Title: Saccharomyces cerevisiae Probable family 17 glucosidase SCW10 (SCW10)

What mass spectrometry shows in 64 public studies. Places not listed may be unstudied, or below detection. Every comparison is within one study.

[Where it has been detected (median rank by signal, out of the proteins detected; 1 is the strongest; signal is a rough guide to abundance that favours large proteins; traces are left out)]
• colonies — rank 530 of 2500 (1 study)
• cultured cells — rank 1400 of 3400 (55 studies, middle half 1000 to 1900)

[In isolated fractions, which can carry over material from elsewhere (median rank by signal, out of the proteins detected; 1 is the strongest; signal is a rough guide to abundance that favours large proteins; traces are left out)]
• cultured cells, vacuoles — rank 610 of 2100 (1 study)

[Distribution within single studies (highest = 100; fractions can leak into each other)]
• fractions of cultured cells: whole 100, carbonate-washed membranes 84, crude membranes 47, ER membranes, Rtn1 immunoisolation 26
• fractions of cultured cells: 50 kDa filter retentate 100, 30 kDa filter retentate 56, 100 kDa filter retentate 28

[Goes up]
• tunicamycin (4 h) vs untreated, in wild-type Saccharomyces cerevisiae cells grown in SCD medium: 8.5x (n=4)
• tunicamycin (2 h) vs untreated, in wild-type Saccharomyces cerevisiae cells grown in SCD medium: 3.3x (n=4)
• tunicamycin (4 h) vs untreated, in rpn4 deletion cells, in wild-type Saccharomyces cerevisiae cells grown in SCD medium: 6.8x (n=4)
• Hsf1 depletion with Msn2/Msn4 deletion vs wild type, at 37 °C for 60 min, in Saccharomyces cerevisiae cells: 4.8x (n=3)
• 42 °C for 30 min vs 25 °C, Hsf1-depleted Msn2/4-deleted cells, in Saccharomyces cerevisiae anchor-away strain cells: 2.8x (n=3)
• Hsf1 depletion with Msn2/Msn4 deletion vs control strain, at 42 °C for 30 min, in Saccharomyces cerevisiae anchor-away strain cells: 1.9x (n=3)
• 2 h recovery vs YPE growth, wild type, in Saccharomyces cerevisiae cells: 2x (n=3)
• spe1 deletion vs wild type, both under 6 h nitrogen starvation, in Saccharomyces cerevisiae BY4741 yeast cells: 2.9x (n=4)
• PMR1 deletion vs wild type, in Saccharomyces cerevisiae cells grown on synthetic minimal glucose medium for 24 h: 1.4x (n=3)
• tif51A-3 eIF5A mutant vs wild-type, both at 25°C, in Saccharomyces cerevisiae BY4741 cells grown in YPD: 9.3x (n=3)
• atg13 pho81 double deletion vs wild type, both under phosphate starvation, in Saccharomyces cerevisiae W303-derived yeast cells: 1.7x (n=3)
• desiccated and rehydrated soluble fraction vs total lysate, in clarified lysate of Saccharomyces cerevisiae BY4742 cells from log-phase culture: 1.6x (n=3)
• 8 mM DTT (2 h) vs untreated, in whole-cell homogenate of Saccharomyces cerevisiae (strain SSY122) cells grown in SCD medium: 52x (n=3)
• 2 ug/ml tunicamycin (3 h) vs untreated, in whole-cell homogenate of Saccharomyces cerevisiae (strain SSY122) cells grown in SCD medium: 11x (n=3)
• prior heat shock vs no heat shock, 1 h glucose starvation, in haploid Saccharomyces cerevisiae cells grown in SCD medium: 2.5x (n=4)
• prior heat shock vs no heat shock, 20 h glucose starvation, in haploid Saccharomyces cerevisiae cells grown in SCD medium: 2.4x (n=4)

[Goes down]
• 46 °C for 30 min vs 25 °C, in soluble fraction of Saccharomyces cerevisiae cultures: 3.4x (n=3)
• Zeocin vs untreated, in wild-type cells, in chromatin fraction of alpha-factor G1-arrested Saccharomyces cerevisiae cells: 1.3x (n=3)
• Zeocin vs untreated, in arp8 deletion cells, in whole-cell extract of alpha-factor G1-arrested Saccharomyces cerevisiae cells: 1.3x (n=3)
• 2 h glycerol at 37°C vs glucose, wild type, in Saccharomyces cerevisiae BY4741 cells: 2x (n=4)
• ethanol vs glucose as carbon source, wild type, in Saccharomyces cerevisiae cells: 2.5x (n=4)
• oleate vs glucose as carbon source, in whole cells of Saccharomyces cerevisiae strain BY4741: 5.7x (n=4)

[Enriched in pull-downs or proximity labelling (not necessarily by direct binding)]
• wild-type uS5-FTP pull-down vs FTP alone, in FTP affinity purifications from Saccharomyces cerevisiae cells: quantified only in uS5 wild type (n=4)